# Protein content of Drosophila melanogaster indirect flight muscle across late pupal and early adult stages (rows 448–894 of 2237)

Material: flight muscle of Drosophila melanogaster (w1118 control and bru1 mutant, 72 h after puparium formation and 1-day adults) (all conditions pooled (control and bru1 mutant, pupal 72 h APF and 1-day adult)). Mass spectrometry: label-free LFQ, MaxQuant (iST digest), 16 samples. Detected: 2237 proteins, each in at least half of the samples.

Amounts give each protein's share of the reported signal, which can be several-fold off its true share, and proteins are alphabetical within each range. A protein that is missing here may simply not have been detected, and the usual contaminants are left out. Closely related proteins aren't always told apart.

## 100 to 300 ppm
A1ZBH5 (Uncharacterized protein, isoform A); Acat1 (Acetyl-CoA acetyltransferase 1, isoform A); Agpat3 (1-Acylglycerol-3-phosphate O-acyltransferase 3, isoform E); Agxt (Alanine--glyoxylate aminotransferase); Ak3 (GTP:AMP phosphotransferase, mitochondrial); AlaRS (Alanine--tRNA ligase, cytoplasmic); alpha-Est7 (Carboxylic ester hydrolase); alphaSnap (Alpha-soluble NSF attachment protein); Ar3 (BcDNA.GH10614); Ar5 (LD24679p); Aralar (Electrogenic aspartate/glutamate antiporter Aralar, mitochondrial); Arc42 (Short-chain specific acyl-CoA dehydrogenase, mitochondrial); Arf1 (ADP-ribosylation factor 1); Argl (Argininosuccinate lyase, isoform B); bai (Transmembrane emp24 domain-containing protein bai); BcDNA:RE30346 (Uncharacterized protein, isoform C); bel (ATP-dependent RNA helicase bel); BEST:GH22856 (4-alpha-glucanotransferase); betaTub97EF (Tubulin beta chain); bic (Transcription factor BTF3); bnb (Protein bangles and beads); bonsai (Small ribosomal subunit protein uS15m); CaMKII (Calcium/calmodulin-dependent protein kinase type II alpha chain).
Ccdc56 (Cytochrome c oxidase assembly factor 3, mitochondrial); CCT1 (T-complex protein 1 subunit alpha); CCT2 (CCT-beta); CCT3 (T-complex protein 1 subunit gamma); CCT5 (Chaperonin containing TCP1 subunit 5, isoform A); CD98hc (CD98 heavy chain, isoform A); CG1354 (Obg-like ATPase 1); CG13621 (BolA-like protein DDB_G0274169); CG14757 (Succinate dehydrogenase assembly factor 2-A, mitochondrial); CG17467 (Uncharacterized protein, isoform C); CG17896 (Probable methylmalonate-semialdehyde/malonate-semialdehyde dehydrogenase [acylating], mitochondrial); cg2736 (GH15894p); CG3107 (Presequence protease, mitochondrial); CG8728-RA (Alpha-MPP); CG9231 (UPF0389 protein CG9231); Chd64 (Transgelin); CHOp24 (CHOp24, isoform A); clu (Protein clueless); colt (Congested-like trachea protein); Cpr (NADPH--cytochrome P450 reductase); Cpr62Bc (Cuticular protein 62Bc, isoform A); Cpr64Ac (Cuticular protein 64Ac); Cpr92F (Cuticular protein 92F).
CPT2 (Carnitine palmitoyltransferase 2); CRMP (dihydropyrimidinase); CtsB (Cathepsin B1, isoform A); Cyt-b5 (Cytochrome b5); Cyt-b5-r (Cytochrome b5-related protein); Dhc64C (Dynein heavy chain, cytoplasmic); dlg1 (Disks large 1 tumor suppressor protein); Dmel\CG13023 (Uncharacterized protein, isoform A); Dmel\CG13126 (RE01590p); Dmel\CG1371 (Nodal modulator 3); Dmel\CG13887 (Endoplasmic reticulum transmembrane protein); Dmel\CG14483 (GEO10187p1); Dmel\CG18304 (Uncharacterized protein, isoform C); Dmel\CG44242 (GM12693p); Dmel\CG4598 (Enoyl-CoA delta isomerase 1, mitochondrial); Dmel\CG4611 (RE45108p); Dmel\CG5023 (GH21596p); Dmel\CG5355 (Post-proline cleaving enzyme); Dmel\CG5554 (Thioredoxin-related transmembrane protein 1); Dmel\CG5946 (NADH-cytochrome b5 reductase); Dmel\CG6028 (GH23390p); Dmel\CG6178 (Luciferin 4-monooxygenase); Dmel\CG6180 (GH25425p).
Dmel\CG6415 (Aminomethyltransferase); Dmel\CG8888 (GH26015p); Dmel\CG8993 (GEO01508p1); eIF2alpha (Eukaryotic translation initiation factor 2 subunit 1); eIF2gamma (Eukaryotic translation initiation factor 2 subunit 3); eIF3b (Eukaryotic translation initiation factor 3 subunit B); eIF3c (Eukaryotic translation initiation factor 3 subunit C); eIF3e (Eukaryotic translation initiation factor 3 subunit E); eIF3i (Eukaryotic translation initiation factor 3 subunit I); eIF3l (Eukaryotic translation initiation factor 3 subunit L); eIF3m (Eukaryotic translation initiation factor 3 subunit M); Eip55E (Gamma-cystathionase); ergic53 (Ergic53, isoform A); Fas1 (Fasciclin-1); FASN3 (3-oxoacyl-[acyl-carrier-protein] reductase); Fdh (Alcohol dehydrogenase class-3); Fer1HCH (Ferritin heavy chain); FipoQ (F-box involved in polyQ pathogenesis, isoform A); Fkbp12 (Peptidyl-prolyl cis-trans isomerase Fkbp12); Fkbp14 (Peptidylprolyl isomerase); fon (Fondue, isoform B); Fundc1 (RE45833p); Gal (Acid beta-galactosidase).
Gart (Trifunctional purine biosynthetic protein adenosine-3); Gbeta13F (Guanine nucleotide-binding protein subunit beta-1); Gel (Gelsolin); glob1 (GEO09476p1); Glt (Glutactin); Glys (Glycogen [starch] synthase); Grx5 (Glutaredoxin-related protein 5, mitochondrial); GstT1 (Glutathione S transferase T1); Gyg (Glycogenin, isoform E); Had1 (Beta hydroxy acid dehydrogenase 1, isoform A); Hibadh (3-hydroxyisobutyrate dehydrogenase, mitochondrial); HIP-R/HIP (Hsc70-interacting protein 2); His1:CG33801 (Histone H1); Hmu (Adipocyte plasma membrane-associated protein Hemomucin); Hsc70-1 (Heat shock 70 kDa protein cognate 1); Idgf2 (Chitinase-like protein Idgf2); Idgf6 (Imaginal disk growth factor 6); IleRS (Isoleucyl-tRNA synthetase); jp (GH28348p); Khc (Kinesin heavy chain); l(1)G0320 (Signal sequence receptor subunit alpha); L2HGDH (L-2-hydroxyglutarate dehydrogenase, mitochondrial); LanB1 (Laminin subunit beta-1).
Lrpprc2 (EG:BACN32G11.3 protein); Lsd-1 (Lipid storage droplets surface-binding protein 1); LysRS (Lysine--tRNA ligase); Map205 (205 kDa microtubule-associated protein); Mecr (Enoyl-[acyl-carrier-protein] reductase, mitochondrial); mEFG1 (Elongation factor G, mitochondrial); MetRS (Methionine--tRNA ligase, cytoplasmic); mfas (MIP15217p); mge (Mitochondrial import receptor subunit TOM22 homolog); Mgstl (Glutathione transferase); Mlp60A (Muscle LIM protein 60A); Mlp84B (Muscle LIM protein Mlp84B); MRP (ABC-type glutathione-S-conjugate transporter); mRpL1 (Large ribosomal subunit protein uL1m); mRpL15 (39S ribosomal protein L15, mitochondrial); mRpL16 (39S ribosomal protein L16, mitochondrial); mRpL24 (Large ribosomal subunit protein uL24m); mRpL28 (Large ribosomal subunit protein bL28m); mRpL38 (Mitochondrial ribosomal protein L38); mRpL4 (Large ribosomal subunit protein uL4m); mRpL40 (Mitochondrial ribosomal protein L40); mRpL43 (Mitochondrial ribosomal protein L43); mRpL46 (39S ribosomal protein L46, mitochondrial).
mRpL50 (39S ribosomal protein L50, mitochondrial); mRpS17 (GEO07594p1); mRpS26 (Small ribosomal subunit protein mS26); mRpS34 (Mitochondrial ribosomal protein S34); mRpS5 (Mitochondrial ribosomal protein S5, isoform A); mRpS6 (Small ribosomal subunit protein bS6m); mRpS9 (Mitochondrial ribosomal protein S9); MSBP (LD12946p); msk (D-Importin 7/RanBP7); mt:CoI (Cytochrome c oxidase subunit 1); Mtp (Microsomal triacylglycerol transfer protein); ND-AGGG (GEO11417p1); ND-B18 (NADH dehydrogenase [ubiquinone] 1 beta subcomplex subunit 7); NdufA3 (NADH dehydrogenase [ubiquinone] 1 alpha subcomplex subunit 3); Neurochondrin (Neurochondrin homolog); Nipsnap (Protein NipSnap); Nlp (Nucleoplasmin-like protein); nrv1 (Sodium/potassium-transporting ATPase subunit beta-1); nrv3 (FI04632p); Oat (Ornithine aminotransferase, mitochondrial); Obp44a (Odorant-binding protein 44a, isoform A); Obp99c (GEO07291p1); Ost48 (Dolichyl-diphosphooligosaccharide--protein glycosyltransferase 48 kDa subunit).
OstDelta (Dolichyl-diphosphooligosaccharide--protein glycosyltransferase subunit 2); ox (Cytochrome b-c1 complex subunit 9); pdgy (Luciferin 4-monooxygenase); Pep (Zinc finger protein on ecdysone puffs); pepCG10602 (Leukotriene A(4) hydrolase); Pepck1 (Phosphoenolpyruvate carboxykinase [GTP]); Phgdh (GH03305p); poe (Protein purity of essence); ppl (Glycine cleavage system H protein, mitochondrial); Prosalpha6 (Proteasome subunit alpha type-1); prtp (Thioredoxin domain-containing protein 5 homolog); QIL1 (MICOS complex subunit MIC13 homolog QIL1); Rab2 (Ras-related protein Rab-2); ReepB (Receptor expression-enhancing protein); RH61753p (MICOS complex subunit MIC10); Rho1 (Ras-like GTP-binding protein Rho1); Rm62 (ATP-dependent RNA helicase p62); RpL10 (Large ribosomal subunit protein uL16); RpL30 (60S ribosomal protein L30); RpL32 (Large ribosomal subunit protein eL32); RpL35 (60S ribosomal protein L35); RpL38 (Large ribosomal subunit protein eL38); Rpn10 (26S proteasome non-ATPase regulatory subunit 4).
Rpn11 (26S proteasome non-ATPase regulatory subunit 14); Rpn5 (GH11341p); Rpn6 (26S proteasome non-ATPase regulatory subunit 11); Rpn7 (26S proteasome non-ATPase regulatory subunit 6); Rpn8 (26S proteasome non-ATPase regulatory subunit 7); Rpn9 (26S proteasome non-ATPase regulatory subunit 13); RpS11 (40S ribosomal protein S11); RpS23 (Small ribosomal subunit protein uS12); RpS25 (Small ribosomal subunit protein eS25); Rpt1 (26S proteasome regulatory subunit 7); Rpt2 (26S proteasome regulatory subunit 4); Rpt3 (26S proteasome regulatory complex subunit p48A); Rpt4 (Regulatory particle triple-A ATPase 4); Rpt5 (26S proteasome regulatory complex subunit p50); Rpt6 (26S proteasome regulatory subunit 8); Sardh (Sarcosine dehydrogenase); Sccpdh2 (RH49330p); Sec61beta (Protein transport protein Sec61 subunit beta); sel (Protein seele); Sfxn1-3 (Sideroflexin-1-3); Sgs5 (Salivary glue protein Sgs-5); SLIRP1 (GEO13361p1); sqd (RNA-binding protein squid).
SsRbeta (Translocon-associated protein subunit beta); Stip1 (Stress-induced-phosphoprotein 1); Stt3B (Dolichyl-diphosphooligosaccharide--protein glycotransferase); Syp (Syncrip, isoform J); Tapdelta (Signal sequence receptor subunit delta); TFAM (LD40493p); ThrRS (Threonyl-tRNA synthetase); Tim8 (Mitochondrial import inner membrane translocase subunit Tim8); tmn (FI18807p1); tn (GH06739p); TppII (Tripeptidyl-peptidase 2); Trxr1 (Thioredoxin reductase 1, mitochondrial); Uch (Ubiquitin carboxyl-terminal hydrolase); Uggt (UDP-glucose:glycoprotein glucosyltransferase); UK114 (RutC family protein UK114); Vajk2 (RH04334p); Vha44 (V-type proton ATPase subunit C); Vha68-1 (V-type proton ATPase catalytic subunit A isoform 1); VhaAC39-1 (V-type proton ATPase subunit d 1); vig (LD07162p); YME1L (ATP-dependent zinc metalloprotease YME1L); zda (Peptidylprolyl isomerase).

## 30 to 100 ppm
128up (Guanylate binding protein 128up); 152078_at (glutaryl-CoA dehydrogenase (ETF)); Acbp2 (Acyl-CoA-binding protein homolog); Acox1 (Acyl-coenzyme A oxidase 1); Acp65Aa (Adult cuticle protein 65Aa); Ahcy (Adenosylhomocysteinase); AIF (Putative apoptosis-inducing factor 1, mitochondrial); Ak1 (Adenylate kinase 1); alphaCOP (Coatomer subunit alpha); AMPdeam (AMP deaminase); Ank2 (Ankyrin 2, isoform U); anon-66Db (Uncharacterized protein, isoform C); anon2A5 (RE28913p); AP-1-2beta (AP complex subunit beta).
AP-2alpha (AP-2 complex subunit alpha); Asph (Aspartyl beta-hydroxylase, isoform H); asrij (OCIA domain-containing protein 1); atl (Atlastin); Bacc (Bacchus); BcDNA:RE18604 (FI06482p); BcDNA:RE63412 (E2 ubiquitin-conjugating enzyme); BEST:CK00496 (Uncharacterized protein, isoform A); BEST:LD29996 (GH21273p); betaCOP (Coatomer subunit beta); BG:DS01759.2 (Uncharacterized protein, isoform A); brp (Bruchpilot, isoform D); CaBP1 (Protein disulfide-isomerase A6 homolog); CalpA (Calpain-A).
CanA-14F (Serine/threonine-protein phosphatase 2B catalytic subunit 3); capt (Capulet, isoform A); CCT4 (T-complex protein 1 subunit delta); CG11334 (Methylthioribose-1-phosphate isomerase); CG3364 (GH17623p); CG7639 (SAM50-like protein CG7639); CG8635 (Zinc finger CCCH domain-containing protein 15 homolog); CK01296 (Signal sequence receptor subunit gamma); CK02656 (Uncharacterized protein, isoform B); CkIIalpha (Casein kinase II subunit alpha); ClpP (ATP-dependent Clp protease proteolytic subunit); ClpX (Caseinolytic protease chaperone subunit, isoform A); Coq6 (Ubiquinone biosynthesis monooxygenase COQ6, mitochondrial); Coq9 (Ubiquinone biosynthesis protein COQ9, mitochondrial).
cPges (Cytosolic Prostaglandin E synthase); Cpr30B (Cuticular protein 30B); Cpr30F (Cuticular protein 30F); Cpr49Ac (Cuticular protein 49Ac, isoform C); Cpr49Ae (Cuticular protein 49Ae); CREG (Cellular repressor of E1A-stimulated genes, isoform A); CRIF (39S ribosomal protein L59, mitochondrial); CROT (Carnitine O-octanoyltransferase, isoform A); CtsF (Cathepsin F); Cyp28a5 (Probable cytochrome P450 28a5); Cyp4d1 (Cytochrome P450 4d1); D2hgdh (D-2-hydroxyglutarate dehydrogenase, mitochondrial); Dci (Dodecenoyl-CoA delta-isomerase); Dhpr (Dihydropteridine reductase).
Dhrs4 (Dehydrogenase/reductase 4); Dmel\CG10184 (LD34157p); Dmel\CG10512 (SD05439p1); Dmel\CG1440 (Bleomycin hydrolase); Dmel\CG14964 (Myomesin and myosin binding protein); Dmel\CG17271 (Uncharacterized protein, isoform A); Dmel\CG1774 (GH08048p); Dmel\CG18003 (FMN hydroxy acid dehydrogenase domain-containing protein); Dmel\CG18135 (LD45843p); Dmel\CG1902 (SD04017p); Dmel\CG1907 (Mitochondrial 2-oxoglutarate/malate carrier protein); Dmel\CG30373 (GEO08456p1); Dmel\CG31087 (Uncharacterized protein, isoform A); Dmel\CG3397 (GH17980p).
Dmel\CG3566 (Cytochrome b5); Dmel\CG3609 (Trans-1,2-dihydrobenzene-1,2-diol dehydrogenase); Dmel\CG4586 (Acyl-coenzyme A oxidase); Dmel\CG5080 (LD34147p); Dmel\CG5323 (GEO08987p1); Dmel\CG5399 (GH25158p); Dmel\CG5793 (oxaloacetate tautomerase); Dmel\CG5886 (GH01188p); Dmel\CG6972 (FI18835p1); Dmel\CG8507 (LD29322p); Dmel\CG9331 (Glyoxylate reductase/hydroxypyruvate reductase); Dmel\CG9399 (Mitochondrial pyruvate carrier); Dmel\CG9953 (Serine protease K12H4.7); Drp1 (Dynamin-1-like protein).
Eb1 (Microtubule-associated protein RP/EB family member 1); eca (Transmembrane emp24 domain-containing protein eca); Ect3 (Beta-galactosidase); Eglp4 (Entomoglyceroporin 4, isoform A); eIF3d1 (Eukaryotic translation initiation factor 3 subunit D-1); eIF3f1 (Eukaryotic translation initiation factor 3 subunit F-1); eIF3h (Eukaryotic translation initiation factor 3 subunit H); eIF3k (Eukaryotic translation initiation factor 3 subunit K); EndoG (Endonuclease); ens (Ensconsin, isoform K); faf (Probable ubiquitin carboxyl-terminal hydrolase FAF); Fim (FI19014p1); flr (Actin-interacting protein 1); Fmr1 (Fragile X messenger ribonucleoprotein 1 homolog).
futsch (Microtubule-associated protein futsch); Gabat ((S)-3-amino-2-methylpropionate transaminase); Galphao (G protein alpha o subunit); GCS2alpha (Glucosidase II subunit alpha); GlyRS (Glycine--tRNA ligase); Gnmt (Glycine N-methyltransferase); Got1 (Aspartate transaminase); grsm (GH27579p); GstE3 (FI01423p); GstO3 (Glutathione S transferase O3); Hacl (2-hydroxyacyl-CoA lyase); Hel25E (ATP-dependent RNA helicase WM6); HINT1 (Histidine triad nucleotide binding protein 1, isoform B); Ho (Heme oxygenase).
Hrb27C (Heterogeneous nuclear ribonucleoprotein 27C); Hrb98DE (Heterogeneous nuclear ribonucleoprotein A1); Kap-alpha3 (Importin subunit alpha); kra (Protein krasavietz); l(2)k09913 (Lethal (2) k09913, isoform G); l(2)tid (DnaJ homolog l(2)tid, mitochondrial); LeuRS (Leucyl-tRNA synthetase); Lsd-2 (Lipid storage droplets surface-binding protein 2); mira (LD02989p); Mlc-c (Myosin-2 essential light chain); mod (DNA-binding protein modulo); Moe (Moesin/ezrin/radixin homolog 1); Mp20 (Muscle-specific protein 20); Mpc1 (Mitochondrial pyruvate carrier 1).
mRpL17 (39S ribosomal protein L17, mitochondrial); mRpL19 (Large ribosomal subunit protein bL19m); mRpL30 (39S ribosomal protein L30, mitochondrial); mRpL39 (Large ribosomal subunit protein mL39); mRpL45 (Large ribosomal subunit protein mL45); mRpL47 (Large ribosomal subunit protein uL29m); mRpL9 (Large ribosomal subunit protein bL9m); mRpS10 (Small ribosomal subunit protein uS10m); mRpS18C (GEO10172p1); mRpS2 (Mitochondrial ribosomal protein S2); mRpS23 (Mitochondrial ribosomal protein S23); mRpS25 (Small ribosomal subunit protein mS25); mRpS31 (28S ribosomal protein S31, mitochondrial); mRpS35 (LD06441p).
mRpS7 (Small ribosomal subunit protein uS7m); mt:ND1 (NADH-ubiquinone oxidoreductase chain 1); mts (Serine/threonine-protein phosphatase PP2A); Mulk (Acylglycerol kinase, mitochondrial); mv (Lysosomal-trafficking regulator); Nap1 (LD21576p); nrv2 (Sodium/potassium-transporting ATPase subunit beta-2); NTPase (NTPase, isoform F); nyo (FI18240p1); Pax (Paxillin); Pdxk (Pyridoxal kinase); Pgd (6-phosphogluconate dehydrogenase, decarboxylating); PheRS-m (Probable phenylalanine--tRNA ligase, mitochondrial); Pisd (Phosphatidylserine decarboxylase proenzyme, mitochondrial).
Pka-R2 (cAMP-dependent protein kinase type II regulatory subunit); POLDIP2 (GH11824p); Prat2 (Amidophosphoribosyltransferase); Prosalpha1 (Proteasome subunit alpha type-6); Prosalpha3 (Proteasome subunit alpha type-4); Prosalpha4 (Proteasome subunit alpha type-7-1); Prosalpha5 (Proteasome subunit alpha type-5); Prosbeta4 (Proteasome subunit beta); Prosbeta6 (Proteasome subunit beta type-1); Prx2540-2 (Peroxiredoxin 2540-2); Rab7 (Ras-related protein Rab7); rin (AT27578p); RpL37-1 (Large ribosomal subunit protein eL37A); Rpn3 (Probable 26S proteasome non-ATPase regulatory subunit 3).
RpS21 (Small ribosomal subunit protein eS21); RpS29 (Small ribosomal subunit protein uS14); sals (Sarcomere length short, isoform B); Sccpdh1 (AT14148p); Sdc (Syndecan); SerRS (Seryl-tRNA synthetase); Sgt (LD24721p); Sh3beta (SH3 domain-binding glutamic acid-rich protein homolog); shi (Dynamin); SkpA (GEO01111p1); Spase25 (Signal peptidase complex subunit 2); Spg7 (Paraplegin, isoform A); Sply (Sphingosine-1-phosphate lyase); Spn43Ab (FI01422p).
Sqor (Sulfide:quinone oxidoreductase, mitochondrial); Srlp (LP03547p); Srp68 (Signal recognition particle subunit SRP68); Ssadh (Succinate-semialdehyde dehydrogenase); ste24a (CAAX prenyl protease); Su(P) (Microsomal prostaglandin E synthase 2); Syb (Synaptobrevin); Syt1 (Synaptotagmin 1); Taldo (Probable transaldolase); Tep2 (Thioester-containing protein 2, isoform B); Tim10 (Mitochondrial import inner membrane translocase subunit Tim10); Tim23 (SD19278p); Tim9a (Mitochondrial import inner membrane translocase subunit Tim9); Tom70 (FI03495p).
TpnC41C (Troponin C, isoform 1); Tret1 (Trehalose transporter 1); Tsf1 (Transferrin); TwdlT (LP07342p); twr (Signal peptidase complex catalytic subunit SEC11); tyn (RE15579p); TyrRS (Tyrosine--tRNA ligase); Ufl1 (E3 UFM1-protein ligase 1 homolog); Ugt36D1 (UDP-glucuronosyltransferase); unc-45 (FI21225p1); Vajk1 (Vajk1, isoform B); Vajk3 (HL02234p); Vajk4 (LD27203p); ValRS (Valyl-tRNA synthetase).
Vha100-1 (V-type proton ATPase subunit a); Vha100-2 (V-type proton ATPase subunit a); Vha13 (V-type proton ATPase subunit G); Vha14-1 (V-type proton ATPase subunit F 1); VhaSFD (V-type proton ATPase subunit H); Vps13 (Intermembrane lipid transfer protein Vps13); whd (Carnitine O-palmitoyltransferase); yps (LD37574p).